**Cavia porcellus NEFL – IF rod domain-containing protein**

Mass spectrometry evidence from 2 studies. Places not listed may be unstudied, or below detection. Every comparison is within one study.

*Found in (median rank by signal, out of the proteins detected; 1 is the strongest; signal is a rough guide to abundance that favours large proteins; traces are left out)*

cochlea: no. 65 of 1300 (1 study)
retina: no. 220 of 6600 (1 study)
sclera: no. 230 of 6100 (1 study)
choroid: no. 2100 of 6700 (1 study)